**Cupriavidus metallidurans rplQ – Large ribosomal subunit protein bL17 [Q1LI64]**

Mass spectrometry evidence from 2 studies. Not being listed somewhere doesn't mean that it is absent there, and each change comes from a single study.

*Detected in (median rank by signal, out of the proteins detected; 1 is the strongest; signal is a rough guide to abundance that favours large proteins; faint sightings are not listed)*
* cultured cells; #420 of 1900 (2 studies, 300 to 550)

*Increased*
* Cupriavidus metallidurans CH34 cells in mineral water; copper ions (3 days) vs untreated: 2.8× (n=3)
* Cupriavidus metallidurans CH34 cells in mineral water; copper ions (4 days) vs untreated: 3× (n=3)